A2MY50 (Anti-acid phosphatase variable light chain 11), Mus musculus

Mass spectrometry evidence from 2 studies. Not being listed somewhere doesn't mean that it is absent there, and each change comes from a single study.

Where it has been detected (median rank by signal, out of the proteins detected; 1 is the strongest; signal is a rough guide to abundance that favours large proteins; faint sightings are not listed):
efferent mesenteric lymph — rank 130 of 350 (1 study)
afferent mesenteric lymph — rank 140 of 330 (1 study)
B cells — rank 5200 of 7500 (1 study)

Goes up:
splenic CD23+ B cells from mice, purified and stimulated in vitro | TLR9 ligand added vs none, in wild-type B cells stimulated with anti-IgM and anti-CD40 | 1.6× (n=4)
splenic CD23+ B cells from mice, purified and stimulated in vitro | TLR9 ligand added vs none, in Rock1 knockout B cells stimulated with anti-IgM and anti-CD40 | 1.6× (n=4)